Title: Homo sapiens SYNPR (Synaptoporin)

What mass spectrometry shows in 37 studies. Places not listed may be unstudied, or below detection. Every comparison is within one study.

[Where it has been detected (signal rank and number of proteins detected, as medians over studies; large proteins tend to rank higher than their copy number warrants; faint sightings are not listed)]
  CA1 region of hippocampus: rank 370 of 5300 (1 study)
  dentate gyrus: rank 380 of 4900 (1 study)
  entorhinal cortex: rank 570 of 4800 (1 study)
  cerebellum: rank 510 of 3700 (5 studies, 190 to 1800)
  perirhinal cortex: rank 650 of 4900 (1 study)
  hippocampus: rank 600 of 4100 (4 studies, 340 to 2500)
  temporal lobe: rank 610 of 3800 (1 study)
  olfactory bulb: rank 640 of 3300 (1 study)
  temporal cortex: rank 850 of 5300 (1 study)
  cerebral cortex: rank 940 of 5500 (5 studies, 560 to 2100)
  retina: rank 840 of 4100 (2 studies, 520 to 1200)
  parietal cortex: rank 1000 of 3700 (1 study)
  brain: rank 1200 of 4700 (3 studies, 320 to 3400)
  meninges: rank 940 of 2400 (1 study)
  amygdala: rank 810 of 1700 (1 study)
  occipital cortex: rank 1300 of 3800 (1 study)
  prefrontal cortex: rank 2000 of 8500 (1 study)
  frontal cortex: rank 1300 of 3900 (4 studies, 450 to 2300)
  pheochromocytoma cells: rank 1400 of 3600 (1 study)
  premotor cortex: rank 1800 of 3700 (1 study)
  motor cortex: rank 1800 of 3000 (1 study)
  A673 cells: rank 2500 of 5900 (2 studies, 2100 to 3000)
  white matter: rank 3200 of 6900 (1 study)
  Ewing sarcoma xenograft tumors (Homo sapiens with Mus musculus): rank 3400 of 5600 (1 study)
  hippocampal graft (Homo sapiens with Mus musculus): rank 4700 of 7600 (1 study)

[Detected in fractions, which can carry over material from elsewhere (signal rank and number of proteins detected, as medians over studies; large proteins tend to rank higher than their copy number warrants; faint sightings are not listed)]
  hippocampus, extracellular vesicles: rank 110 of 870 (1 study)
  prefrontal cortex, small extracellular vesicles: rank 120 of 510 (1 study)
  retina, RIPA buffer extract: rank 940 of 4600 (1 study)
  hippocampus, RIPA buffer extract: rank 960 of 4200 (1 study)
  angular gyrus, Sarkosyl-soluble fraction: rank 1200 of 4000 (1 study)
  cerebral cortex, synaptoneurosomes: rank 1600 of 5400 (1 study)

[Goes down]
  human A673 Ewing sarcoma cells with doxycycline-inducible EWSR1-FLI1 shRNA; doxycycline-induced EWSR1-FLI1 knockdown vs untreated: 2.4× (n=3)
  human EW-24 Ewing sarcoma cells with doxycycline-inducible EWSR1-FLI1 shRNA; doxycycline-induced EWSR1-FLI1 knockdown vs untreated: 2.1× (n=3)
  human iPSC-derived cardiomyocytes; day 60 vs day 5 of maturation, wild type: 8× (n=3)
  human MHH-ES-1 Ewing sarcoma cells with doxycycline-inducible EWSR1-FLI1 shRNA; doxycycline-induced EWSR1-FLI1 knockdown vs untreated: 2.3× (n=3)
  human SK-ES-1 Ewing sarcoma cells with doxycycline-inducible EWSR1-FLI1 shRNA; doxycycline-induced EWSR1-FLI1 knockdown vs untreated: 3.5× (n=3)

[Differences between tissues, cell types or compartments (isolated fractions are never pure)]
  cortical brain tissue of healthy adult humans; isolated cerebral vessels vs bulk cortical tissue: 7.6× lower (n=4)
  Homo sapiens prefrontal cortex; large EVs vs small EVs, both from non-demented controls: 5.2× lower (n=3, technical repeats)